## Naproxen

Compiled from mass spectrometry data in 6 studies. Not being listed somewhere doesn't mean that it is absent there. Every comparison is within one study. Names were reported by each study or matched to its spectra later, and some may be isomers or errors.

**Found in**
  blood plasma (Homo sapiens): 2 studies
  blood serum (Homo sapiens): 2 studies
  urine (Homo sapiens): 1 study

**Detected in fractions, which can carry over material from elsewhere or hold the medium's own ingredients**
  reactor water, culture medium (microbial community): 1 study